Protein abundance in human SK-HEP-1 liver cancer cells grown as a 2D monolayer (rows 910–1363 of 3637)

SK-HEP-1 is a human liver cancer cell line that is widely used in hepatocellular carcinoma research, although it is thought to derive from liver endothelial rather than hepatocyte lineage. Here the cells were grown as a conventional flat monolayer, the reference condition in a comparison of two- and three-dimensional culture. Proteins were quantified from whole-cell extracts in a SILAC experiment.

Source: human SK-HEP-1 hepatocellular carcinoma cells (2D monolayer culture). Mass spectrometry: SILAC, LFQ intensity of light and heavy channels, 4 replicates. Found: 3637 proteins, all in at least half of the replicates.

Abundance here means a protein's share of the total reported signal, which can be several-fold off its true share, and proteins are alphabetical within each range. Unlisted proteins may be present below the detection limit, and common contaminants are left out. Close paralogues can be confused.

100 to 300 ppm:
gene	name
AARSD1	Alanyl-tRNA editing protein Aarsd1
ABCE1	ATP-binding cassette sub-family E member 1
ABCF1	ATP-binding cassette sub-family F member 1
ABCF2	ATP-binding cassette sub-family F member 2
ABHD14B	Putative protein-lysine deacylase ABHD14B
ABRACL	Costars family protein ABRACL
ACACA	Acetyl-CoA carboxylase 1
ACAD9	Complex I assembly factor ACAD9, mitochondrial
ACOT13	Acyl-coenzyme A thioesterase 13
ADK	Adenosine kinase
ADRM1	Proteasomal ubiquitin receptor ADRM1
AGPS	Alkyldihydroxyacetonephosphate synthase, peroxisomal
AIMP2	Aminoacyl tRNA synthase complex-interacting multifunctional protein 2
AKR1A1	Aldo-keto reductase family 1 member A1
AKR7A2	Aflatoxin B1 aldehyde reductase member 2
ALDH18A1	Delta-1-pyrroline-5-carboxylate synthase
ALDH9A1	4-trimethylaminobutyraldehyde dehydrogenase
ANP32E	Acidic leucine-rich nuclear phosphoprotein 32 family member E
ANXA7	Annexin A7
AP1M1	AP-1 complex subunit mu-1
AP2M1	AP-2 complex subunit mu
AP3B1	AP-3 complex subunit beta-1
APRT	Adenine phosphoribosyltransferase
ARCN1	Coatomer subunit delta
ARHGDIB	Rho GDP-dissociation inhibitor 2
ARHGEF1	Rho guanine nucleotide exchange factor 1
ARHGEF2	Rho guanine nucleotide exchange factor 2
ARL1	ADP-ribosylation factor-like protein 1
ARL6IP5	PRA1 family protein 3
ATAD3A	ATPase family AAA domain-containing protein 3A
ATP1B3	Sodium/potassium-transporting ATPase subunit beta-3
ATP5F1D	ATP synthase F(1) complex subunit delta, mitochondrial
ATP5F1E/ATP5F1EP2	ATP synthase F(1) complex subunit epsilon, mitochondrial
ATP5IF1	ATPase inhibitor, mitochondrial
ATP5ME	ATP synthase F(0) complex subunit e, mitochondrial
ATP5MK	ATP synthase F(0) complex subunit k, mitochondrial
ATP5PD	ATP synthase peripheral stalk subunit d, mitochondrial
ATP6V1B2	V-type proton ATPase subunit B, brain isoform
ATP6V1E1	V-type proton ATPase subunit E 1
ATP6V1G1	V-type proton ATPase subunit G 1
BCCIP	BRCA2 and CDKN1A-interacting protein
BCLAF1	Bcl-2-associated transcription factor 1
BLVRA	Biliverdin reductase A
BZW1	eIF5-mimic protein 2
BZW2	eIF5-mimic protein 1
CALD1	Caldesmon
CAPRIN1	Caprin-1
CASK	Peripheral plasma membrane protein CASK
CAST	Calpastatin
CCDC47	PAT complex subunit CCDC47
CD151	CD151 antigen
CDCP1	CUB domain-containing protein 1
CDK1	Cyclin-dependent kinase 1
CHCHD3	MICOS complex subunit MIC19
CISD2	CDGSH iron-sulfur domain-containing protein 2
CLTB	Clathrin light chain B
CMPK1	UMP-CMP kinase
CNDP2	Cytosolic non-specific dipeptidase
COLGALT1	Procollagen galactosyltransferase 1
COMT	Catechol O-methyltransferase
COPB2	Coatomer subunit beta'
COPE	Coatomer subunit epsilon
COPS2	COP9 signalosome complex subunit 2
COPS3	COP9 signalosome complex subunit 3
COPS6	COP9 signalosome complex subunit 6
COX5A	Cytochrome c oxidase subunit 5A, mitochondrial
COX6B1	Cytochrome c oxidase subunit 6B1
CPNE3	Copine-3
CPSF6	Cleavage and polyadenylation specificity factor subunit 6
CRIP1	Cysteine-rich protein 1
CRTAP	Cartilage-associated protein
CRYZ	Quinone oxidoreductase
CSTF3	Cleavage stimulation factor subunit 3
CTNNA1	Catenin alpha-1
CTNND1	Catenin delta-1
CUTA	Protein CutA
DARS2	Aspartate--tRNA ligase, mitochondrial
DAZAP1	DAZ-associated protein 1
DBN1	Drebrin
DCTN1	Dynactin subunit 1
DCTN2	Dynactin subunit 2
DDX19B	ATP-dependent RNA helicase DDX19B
DDX23	Probable ATP-dependent RNA helicase DDX23
DDX39A	ATP-dependent RNA helicase DDX39A
DDX42	ATP-dependent RNA helicase DDX42
DDX46	Probable ATP-dependent RNA helicase DDX46
DDX6	Probable ATP-dependent RNA helicase DDX6
DEK	Protein DEK
DENR	Density-regulated protein
DHCR24	Delta(24)-sterol reductase
DHCR7	7-dehydrocholesterol reductase
DLAT	Dihydrolipoyllysine-residue acetyltransferase component of pyruvate dehydrogenase complex, mitochondrial
DNAJA1	DnaJ homolog subfamily A member 1
DNAJB4	DnaJ homolog subfamily B member 4
DNAJC8	DnaJ homolog subfamily C member 8
DNAJC9	DnaJ homolog subfamily C member 9
DNM1L	Dynamin-1-like protein
DNPH1	5-hydroxymethyl-dUMP N-hydrolase
DYNC1LI1	Cytoplasmic dynein 1 light intermediate chain 1
DYNLRB1/DYNLRB2	Dynein light chain roadblock-type 1
DYSF	Dysferlin
EBNA1BP2	Probable rRNA-processing protein EBP2
EDC4	Enhancer of mRNA-decapping protein 4
EDF1	Endothelial differentiation-related factor 1
EEF1A2	Elongation factor 1-alpha 2
EIF1AX	Eukaryotic translation initiation factor 1A, X-chromosomal
EIF2AK2	Interferon-induced, double-stranded RNA-activated protein kinase
EIF3K	Eukaryotic translation initiation factor 3 subunit K
EIF4B	Eukaryotic translation initiation factor 4B
EIF4G2	Eukaryotic translation initiation factor 4 gamma 2
EIF5	Eukaryotic translation initiation factor 5
ELOVL1	Very long chain fatty acid elongase 1
ENO2	Gamma-enolase
EPHA2	Ephrin type-A receptor 2
ERBIN	Erbin
ERLIN2	Erlin-2
ERP44	Endoplasmic reticulum resident protein 44
ETF1	Eukaryotic peptide chain release factor subunit 1
ETFB	Electron transfer flavoprotein subunit beta
EXOSC10	Exosome complex component 10
FAF2	FAS-associated factor 2
FAH	Fumarylacetoacetase
FAM162A	Protein FAM162A
FAM50A	Protein FAM50A
FARSB	Phenylalanine--tRNA ligase beta subunit
FGF2	Fibroblast growth factor 2
FKBP2	Peptidyl-prolyl cis-trans isomerase FKBP2
FKBP4	Peptidyl-prolyl cis-trans isomerase FKBP4
FLII	Protein flightless-1 homolog
FMNL1	Formin-like protein 1
FN1	Fibronectin
FTSJ3	pre-rRNA 2'-O-ribose RNA methyltransferase FTSJ3
FXR1	RNA-binding protein FXR1
GAGE1/GAGE4/GAGE2E/…	G antigen 1
GAGE6/GAGE5/GAGE13/…	G antigen 6
GCN1	Stalled ribosome sensor GCN1
GET3	ATPase GET3
GFUS	GDP-L-fucose synthase
GGH	Gamma-glutamyl hydrolase
GLRX3	Glutaredoxin-3
GLS	Glutaminase kidney isoform, mitochondrial
GNAI3	Guanine nucleotide-binding protein G(i) subunit alpha-3
GNL3	Guanine nucleotide-binding protein-like 3
GOLGB1	Golgin subfamily B member 1
GORASP2	Golgi reassembly-stacking protein 2
GPS1	COP9 signalosome complex subunit 1
GRPEL1	GrpE protein homolog 1, mitochondrial
GSPT1	Eukaryotic peptide chain release factor GTP-binding subunit ERF3A
GSR	Glutathione reductase, mitochondrial
GSS	Glutathione synthetase
GSTM3	Glutathione S-transferase Mu 3
GYG1	Glycogenin-1
HACD3	Very-long-chain (3R)-3-hydroxyacyl-CoA dehydratase 3
HADH	Hydroxyacyl-coenzyme A dehydrogenase, mitochondrial
HAT1	Histone acetyltransferase type B catalytic subunit
HDAC2	Histone deacetylase 2
HEATR1	HEAT repeat-containing protein 1
HIBCH	3-hydroxyisobutyryl-CoA hydrolase, mitochondrial
HK2	Hexokinase-2
HM13	Signal peptide peptidase
HMGB3	High mobility group protein B3
HMGCS1	Hydroxymethylglutaryl-CoA synthase, cytoplasmic
HMGN4	High mobility group nucleosome-binding domain-containing protein 4
HMOX2	Heme oxygenase 2
HSPG2	Basement membrane-specific heparan sulfate proteoglycan core protein
IARS2	Isoleucine--tRNA ligase, mitochondrial
ICAM1	Intercellular adhesion molecule 1
IDH2	Isocitrate dehydrogenase [NADP], mitochondrial
IDI1	Isopentenyl-diphosphate Delta-isomerase 1
IGF2BP2	Insulin-like growth factor 2 mRNA-binding protein 2
IKBIP	Inhibitor of nuclear factor kappa-B kinase-interacting protein
ILK	Scaffold protein ILK
ILVBL	2-hydroxyacyl-CoA lyase 2
INA	Alpha-internexin
IPO4	Importin-4
IPO9	Importin-9
ITPA	Inosine triphosphate pyrophosphatase
JPT1	Jupiter microtubule associated homolog 1
KLC1	Kinesin light chain 1
KPNA2	Importin subunit alpha-1
KPNA6	Importin subunit alpha-7
KRT7	Keratin, type II cytoskeletal 7
L1CAM	Neural cell adhesion molecule L1
LAMB1	Laminin subunit beta-1
LAMC1	Laminin subunit gamma-1
LAP3	Cytosol aminopeptidase
LARP4	La-related protein 4
LBR	Delta(14)-sterol reductase LBR
LIMA1	LIM domain and actin-binding protein 1
LMAN1	Protein ERGIC-53
LONP1	Lon protease homolog, mitochondrial
LRP1	Prolow-density lipoprotein receptor-related protein 1
LRRFIP1	Leucine-rich repeat flightless-interacting protein 1
LUC7L2	Putative RNA-binding protein Luc7-like 2
MAGED2	Melanoma-associated antigen D2
MAP1B	Microtubule-associated protein 1B
MAPK1	Mitogen-activated protein kinase 1
MAT2B	Methionine adenosyltransferase 2 subunit beta
MCM2	DNA replication licensing factor MCM2
MCM4	DNA replication licensing factor MCM4
MCTS1	Malignant T-cell-amplified sequence 1
METAP2	Methionine aminopeptidase 2
MGST3	Glutathione S-transferase 3, mitochondrial
MOB1A/MOB1B	MOB kinase activator 1A
MRPL24	Large ribosomal subunit protein uL24m
MRPL3	Large ribosomal subunit protein uL3m
MRTO4	mRNA turnover protein 4 homolog
MSH2	DNA mismatch repair protein Msh2
MTHFD2	Bifunctional methylenetetrahydrofolate dehydrogenase/cyclohydrolase, mitochondrial
MTPN	Myotrophin
MTX2	Metaxin-2
MYADM	Myeloid-associated differentiation marker
MYG1	MYG1 exonuclease
MYL1/MYL3	Myosin light chain 1/3, skeletal muscle isoform
MYL9	Myosin regulatory light polypeptide 9
MYLK	Myosin light chain kinase, smooth muscle
NAA10	N-alpha-acetyltransferase 10
NANS	N-acetylneuraminate-9-phosphate synthase
NAPA	Alpha-soluble NSF attachment protein
NAT10	RNA cytidine acetyltransferase
NAXE	NAD(P)H-hydrate epimerase
NCAPG	Condensin complex subunit 3
NCKAP1	Nck-associated protein 1
NCLN	BOS complex subunit NCLN
NCSTN	Nicastrin
NDUFA13	NADH dehydrogenase [ubiquinone] 1 alpha subcomplex subunit 13
NDUFA4	Cytochrome c oxidase subunit NDUFA4
NDUFA8	NADH dehydrogenase [ubiquinone] 1 alpha subcomplex subunit 8
NDUFA9	NADH dehydrogenase [ubiquinone] 1 alpha subcomplex subunit 9, mitochondrial
NDUFS1	NADH-ubiquinone oxidoreductase 75 kDa subunit, mitochondrial
NDUFS2	NADH dehydrogenase [ubiquinone] iron-sulfur protein 2, mitochondrial
NDUFS3	NADH dehydrogenase [ubiquinone] iron-sulfur protein 3, mitochondrial
NDUFS8	NADH dehydrogenase [ubiquinone] iron-sulfur protein 8, mitochondrial
NDUFV1	NADH dehydrogenase [ubiquinone] flavoprotein 1, mitochondrial
NEDD8	Ubiquitin-like protein NEDD8
NFKB2	Nuclear factor NF-kappa-B p100 subunit
NIP7	60S ribosome subunit biogenesis protein NIP7 homolog
NIPSNAP1	Protein NipSnap homolog 1
NNT	NAD(P) transhydrogenase, mitochondrial
NOC2L	Nucleolar complex protein 2 homolog
NOC3L	Nucleolar complex protein 3 homolog
NOP10	H/ACA ribonucleoprotein complex subunit 3
NOP2	28S rRNA (cytosine(4447)-C(5))-methyltransferase
NPC2	NPC intracellular cholesterol transporter 2
NPLOC4	Nuclear protein localization protein 4 homolog
NPM3	Nucleoplasmin-3
NSF	Vesicle-fusing ATPase
NSUN2	RNA cytosine C(5)-methyltransferase NSUN2
NT5E	5'-nucleotidase
NUDCD1	NudC domain-containing protein 1
NUDT21	Cleavage and polyadenylation specificity factor subunit 5
NUDT5	ADP-sugar pyrophosphatase
NUP93	Nuclear pore complex protein Nup93
OCIAD2	OCIA domain-containing protein 2
OGDH	2-oxoglutarate dehydrogenase complex component E1
OSTC	Oligosaccharyltransferase complex subunit OSTC
P4HA2	Prolyl 4-hydroxylase subunit alpha-2
PABPC4	Polyadenylate-binding protein 4
PABPN1	Polyadenylate-binding protein 2
PACSIN2	Protein kinase C and casein kinase substrate in neurons protein 2
PAFAH1B1	Platelet-activating factor acetylhydrolase IB subunit beta
PAK1IP1	p21-activated protein kinase-interacting protein 1
PAK2	Serine/threonine-protein kinase PAK 2
PAPSS2	Bifunctional 3'-phosphoadenosine 5'-phosphosulfate synthase 2
PCYOX1	Prenylcysteine oxidase 1
PCYT2	Ethanolamine-phosphate cytidylyltransferase
PDAP1	28 kDa heat- and acid-stable phosphoprotein
PDCD5	Programmed cell death protein 5
PDE1C	Dual specificity calcium/calmodulin-dependent 3',5'-cyclic nucleotide phosphodiesterase 1C
PDXK	Pyridoxal kinase
PEA15	Astrocytic phosphoprotein PEA-15
PEPD	Xaa-Pro dipeptidase
PES1	Pescadillo homolog
PFDN2	Prefoldin subunit 2
PFDN4	Prefoldin subunit 4
PFDN6	Prefoldin subunit 6
PFKM	ATP-dependent 6-phosphofructokinase, muscle type
PFN2	Profilin-2
PGM1	Phosphoglucomutase-1
PICALM	Phosphatidylinositol-binding clathrin assembly protein
PIGS	GPI-anchor transamidase component PIGS
PITPNB	Phosphatidylinositol transfer protein beta isoform
PITRM1	Presequence protease, mitochondrial
PLBD2	Putative phospholipase B-like 2
PLOD1	Procollagen-lysine,2-oxoglutarate 5-dioxygenase 1
PLOD3	Multifunctional procollagen lysine hydroxylase and glycosyltransferase LH3
POLA1	DNA polymerase alpha catalytic subunit
POLD2	DNA polymerase delta subunit 2
PPIL1	Peptidyl-prolyl cis-trans isomerase-like 1
PPM1G	Protein phosphatase 1G
PPP1R13L	RelA-associated inhibitor
PPP1R9B	Neurabin-2
PPP2R2A	Serine/threonine-protein phosphatase 2A 55 kDa regulatory subunit B alpha isoform
PRCP	Lysosomal Pro-X carboxypeptidase
PRKAR1A	cAMP-dependent protein kinase type I-alpha regulatory subunit
PRKAR2A	cAMP-dependent protein kinase type II-alpha regulatory subunit
PRPF31	U4/U6 small nuclear ribonucleoprotein Prp31
PRPF40A	Pre-mRNA-processing factor 40 homolog A
PRPF8	Pre-mRNA-processing-splicing factor 8
PRXL2A	Peroxiredoxin-like 2A
PSIP1	PC4 and SFRS1-interacting protein
PSMB6	Proteasome subunit beta type-6
PSMB7	Proteasome subunit beta type-7
PSMF1	Proteasome inhibitor PI31 subunit
PSPH	Phosphoserine phosphatase
PTPN11	Tyrosine-protein phosphatase non-receptor type 11
PTPRJ	Receptor-type tyrosine-protein phosphatase eta
PWP2	Periodic tryptophan protein 2 homolog
PXN	Paxillin
PYCR2	Pyrroline-5-carboxylate reductase 2
QPRT	Nicotinate-nucleotide pyrophosphorylase [carboxylating]
RAB14	Ras-related protein Rab-14
RAB32	Ras-related protein Rab-32
RAB35	Ras-related protein Rab-35
RAB5B	Ras-related protein Rab-5B
RAC2	Ras-related C3 botulinum toxin substrate 2
RAD23B	UV excision repair protein RAD23 homolog B
RALA	Ras-related protein Ral-A
RALB	Ras-related protein Ral-B
RANGAP1	Ran GTPase-activating protein 1
RBM10	RNA-binding protein 10
RBM3	RNA-binding protein 3
RBM39	RNA-binding protein 39
RCC1	Regulator of chromosome condensation
RCN2	Reticulocalbin-2
REEP5	Receptor expression-enhancing protein 5
RER1	Protein RER1
REXO2	Oligoribonuclease, mitochondrial
RNPEP	Aminopeptidase B
RNPS1	RNA-binding protein with serine-rich domain 1
RPF2	Ribosome production factor 2 homolog
RPL26L1	Ribosomal protein uL24-like
RPL7L1	Ribosomal protein uL30-like
RPS27	Small ribosomal subunit protein eS27
RRP12	RRP12-like protein
RRP9	U3 small nucleolar RNA-interacting protein 2
RSU1	Ras suppressor protein 1
RTRAF	RNA transcription, translation and transport factor protein
SAFB	Scaffold attachment factor B1
SBDS	Ribosome maturation protein SBDS
SCARB2	Lysosome membrane protein 2
SCD	Stearoyl-CoA desaturase
SCFD1	Sec1 family domain-containing protein 1
SCP2	Sterol carrier protein 2
SDHA	Succinate dehydrogenase [ubiquinone] flavoprotein subunit, mitochondrial
SEC11A	Signal peptidase complex catalytic subunit SEC11A
SEC13	Protein SEC13 homolog
SEC23A	Protein transport protein Sec23A
SEC24C	Protein transport protein Sec24C
SEC31A	Protein transport protein Sec31A
SEC61A1	Protein transport protein Sec61 subunit alpha isoform 1
SEC61B	Protein transport protein Sec61 subunit beta
SEC62	Translocation protein SEC62
SERPINB2	Plasminogen activator inhibitor 2
SERPINE1	Plasminogen activator inhibitor 1
SF1	Splicing factor 1
SF3A1	Splicing factor 3A subunit 1
SF3A2	Splicing factor 3A subunit 2
SF3B4	Splicing factor 3B subunit 4
SF3B6	Splicing factor 3B subunit 6
SFXN1	Sideroflexin-1
SH3KBP1	SH3 domain-containing kinase-binding protein 1
SKIC8	Superkiller complex protein 8
SLC16A3	Monocarboxylate transporter 4
SLC25A24	Mitochondrial adenyl nucleotide antiporter SLC25A24
SLC7A5	Large neutral amino acids transporter small subunit 1
SLK	STE20-like serine/threonine-protein kinase
SMARCC2	SWI/SNF complex subunit SMARCC2
SMU1	WD40 repeat-containing protein SMU1
SNRNP40	U5 small nuclear ribonucleoprotein 40 kDa protein
SNRPB2	U2 small nuclear ribonucleoprotein B''
SNRPC	U1 small nuclear ribonucleoprotein C
SNX12	Sorting nexin-12
SNX2	Sorting nexin-2
SNX3	Sorting nexin-3
SOAT1	Sterol O-acyltransferase 1
SPAG9	C-Jun-amino-terminal kinase-interacting protein 4
SPCS2	Signal peptidase complex subunit 2
SPR	Sepiapterin reductase
SRM	Spermidine synthase
SRP68	Signal recognition particle subunit SRP68
SRP9	Signal recognition particle 9 kDa protein
SRPRA	Signal recognition particle receptor subunit alpha
SRPRB	Signal recognition particle receptor subunit beta
SRRM1	Serine/arginine repetitive matrix protein 1
SRSF10	Serine/arginine-rich splicing factor 10
SRSF5	Serine/arginine-rich splicing factor 5
SRSF9	Serine/arginine-rich splicing factor 9
STT3B	Dolichyl-diphosphooligosaccharide--protein glycosyltransferase subunit STT3B
SUCLG2	Succinate--CoA ligase [GDP-forming] subunit beta, mitochondrial
SUMO1	Small ubiquitin-related modifier 1
SWAP70	Switch-associated protein 70
SYNE1	Nesprin-1
TAPBP	Tapasin
TARDBP	TAR DNA-binding protein 43
TBRG4	FAST kinase domain-containing protein 4
TCEA1	Transcription elongation factor A protein 1
TCERG1	Transcription elongation regulator 1
TECR	Very-long-chain enoyl-CoA reductase
TIAL1	Nucleolysin TIAR
TIMM44	Mitochondrial import inner membrane translocase subunit TIM44
TIMM50	Mitochondrial import inner membrane translocase subunit TIM50
TM9SF2	Transmembrane 9 superfamily member 2
TM9SF3	Transmembrane 9 superfamily member 3
TMA7	Translation machinery-associated protein 7
TMCO1	Calcium load-activated calcium channel
TMEM33	Transmembrane protein 33
TMEM43	Transmembrane protein 43
TMOD3	Tropomodulin-3
TMX3	Protein disulfide-isomerase TMX3
TNS3	Tensin-3
TOMM5	Mitochondrial import receptor subunit TOM5 homolog
TOMM70	Mitochondrial import receptor subunit TOM70
TOP2B	DNA topoisomerase 2-beta
TPP1	Tripeptidyl-peptidase 1
TPP2	Tripeptidyl-peptidase 2
TPR	Nucleoprotein TPR
TRA2A	Transformer-2 protein homolog alpha
TRADD	Tumor necrosis factor receptor type 1-associated DEATH domain protein
TTC1	Tetratricopeptide repeat protein 1
TUBG1/TUBG2	Tubulin gamma-1 chain
TWF1	Twinfilin-1
U2SURP	U2 snRNP-associated SURP motif-containing protein
UBA2	SUMO-activating enzyme subunit 2
UBAP2L	Ubiquitin-associated protein 2-like
UBASH3B	Ubiquitin-associated and SH3 domain-containing protein B
UBE2M	NEDD8-conjugating enzyme Ubc12
UBE2O	(E3-independent) E2 ubiquitin-conjugating enzyme
UBE2Z	Ubiquitin-conjugating enzyme E2 Z
UCHL3	Ubiquitin carboxyl-terminal hydrolase isozyme L3
UGDH	UDP-glucose 6-dehydrogenase
UPF1	Regulator of nonsense transcripts 1
UQCR10	Cytochrome b-c1 complex subunit 9
UQCRB	Cytochrome b-c1 complex subunit 7
UQCRC1	Cytochrome b-c1 complex subunit 1, mitochondrial
UQCRH	Cytochrome b-c1 complex subunit 6, mitochondrial
UQCRQ	Cytochrome b-c1 complex subunit 8
USP39	Ubiquitin carboxyl-terminal hydrolase 39
USP5	Ubiquitin carboxyl-terminal hydrolase 5
VAMP3	Vesicle-associated membrane protein 3
VAPB	Vesicle-associated membrane protein-associated protein B/C
VBP1	Prefoldin subunit 3
VPS13C	Intermembrane lipid transfer protein VPS13C
VPS26A	Vacuolar protein sorting-associated protein 26A
VPS29	Vacuolar protein sorting-associated protein 29
WDR12	Ribosome biogenesis protein WDR12
WDR43	WD repeat-containing protein 43
XPOT	Exportin-T
YAP1	Transcriptional coactivator YAP1
YBX3	Y-box-binding protein 3
ZC3H15	Zinc finger CCCH domain-containing protein 15
ZMPSTE24	CAAX prenyl protease 1 homolog
ZNF512	Zinc finger protein 512
ZYX	Zyxin